**Nploc4, Nuclear protein localization protein 4 homolog, Rattus norvegicus**

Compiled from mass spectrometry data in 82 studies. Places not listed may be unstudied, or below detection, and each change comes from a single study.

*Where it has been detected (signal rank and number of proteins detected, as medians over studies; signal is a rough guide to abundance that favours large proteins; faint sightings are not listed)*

INS-1E cells | rank 580 of 6300 (2 studies, 420 to 750)
INS-1 cells | rank 680 of 5000 (1 study)
NR8383 cells | rank 630 of 3700 (2 studies, 620 to 640)
RCS cells | rank 650 of 3400 (1 study)
PC12 cells | rank 690 of 3600 (3 studies, 470 to 1200)
cultured neuronal cells | rank 920 of 6300 (1 study)
INS-1 832/13 cells | rank 700 of 3200 (1 study)
NR8383 macrophages | rank 570 of 1300 (1 study)
lateral septum | rank 1000 of 3800 (1 study)
primitive heart tube | rank 1500 of 7100 (1 study)
left atrium | rank 1300 of 5600 (1 study)
testis | rank 970 of 3000 (4 studies, 860 to 1200)
heart ventricle | rank 820 of 2100 (1 study)
right atrium | rank 1400 of 5700 (1 study)
right ventricle | rank 1300 of 5300 (1 study)
heart | rank 1200 of 4100 (10 studies, middle half 1100 to 1500)
astrocytes | rank 1100 of 3700 (1 study)
cardiomyocytes | rank 1100 of 3500 (4 studies, 900 to 1900)
thymus | rank 1200 of 3800 (1 study)
cortical neurons | rank 1100 of 3300 (2 studies, 1100 to 1200)
left ventricle | rank 1400 of 5400 (1 study)
R28 cells | rank 1300 of 4200 (1 study)
cardiac fibroblasts | rank 1100 of 2800 (1 study)
neurointermediate lobe of pituitary | rank 1800 of 7400 (2 studies, 1700 to 1900)
heart primordium | rank 1800 of 7200 (1 study)
bone marrow mesenchymal stromal cells | rank 1900 of 7300 (1 study)
liver | rank 1300 of 3500 (9 studies, middle half 1200 to 1400)
prostate | rank 1400 of 3900 (1 study)
frontal cortex | rank 1800 of 5800 (2 studies, 1700 to 1900)
spermatids | rank 1600 of 4200 (1 study)
muscle | rank 910 of 1400 (1 study)
skeletal muscle | rank 1200 of 2600 (2 studies, 990 to 1500)
spinal cord | rank 1900 of 5500 (4 studies, 1200 to 3200)
heart left ventricle | rank 1500 of 3300 (4 studies, 780 to 1600)
oligodendrocyte precursor cells | rank 1500 of 3400 (1 study)
trigeminal ganglion | rank 1800 of 4800 (1 study)
atrial cardiomyocytes | rank 1700 of 4400 (1 study)
submandibular gland | rank 1800 of 4700 (1 study)
spleen | rank 1400 of 2600 (1 study)
spermatocytes | rank 1800 of 4300 (1 study)
hippocampus | rank 2000 of 5200 (6 studies, 1400 to 2700)
medial prefrontal cortex | rank 1900 of 4500 (1 study)
nucleus accumbens | rank 2300 of 5900 (2 studies, 1800 to 2700)
lung | rank 2100 of 5100 (3 studies, 1700 to 2200)
glomerulus | rank 2400 of 6200 (1 study)
brain | rank 1800 of 3400 (6 studies, 1100 to 2400)
ovary | rank 1600 of 2400 (1 study)
kidney | rank 2300 of 5100 (5 studies, 1800 to 2900)
medial amygdala | rank 2300 of 4500 (1 study)
kidney tubules | rank 2700 of 5900 (1 study)
Sertoli cells | rank 2500 of 4400 (1 study)
cerebral cortex | rank 2400 of 3900 (1 study)
neocortex | rank 2200 of 3300 (1 study)
cerebellar white matter | rank 3400 of 4900 (1 study)
cerebellum molecular layer | rank 3500 of 5100 (1 study)

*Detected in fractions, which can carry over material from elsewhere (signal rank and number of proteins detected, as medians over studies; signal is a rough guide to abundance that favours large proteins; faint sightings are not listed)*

INS-1E cells, cytoplasm | rank 680 of 6800 (1 study)
INS-1E cells, membranes | rank 880 of 9300 (1 study)
cultured neuronal cells, culture medium | rank 570 of 2900 (1 study)
INS-1E cells, nucleus | rank 1100 of 9300 (1 study)
PC12 cells, culture medium | rank 500 of 1900 (1 study)
L6 myoblasts, membranes | rank 1600 of 6200 (1 study)

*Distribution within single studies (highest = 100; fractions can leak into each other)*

testis 100, skeletal muscle 61, liver 45, heart 45, down to kidney 21
testis 100, skeletal muscle 56, lung 35, kidney 34

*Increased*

7-day myotubes vs undifferentiated myoblasts, in membrane-enriched fraction of rat L6 myoblast cell line differentiated into myotubes: 1.4x (n=3)

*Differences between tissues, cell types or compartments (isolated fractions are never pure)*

membrane fraction vs total lysate, in Rattus norvegicus INS-1E cells: 1.5x lower (n=3)
leg muscle vs kidney, in Rattus norvegicus: 1.8x higher (n=4)
testis vs liver, both fresh frozen, in Rattus norvegicus: 2.2x higher (n=4)
testis vs kidney, in Rattus norvegicus: 3x higher (n=4)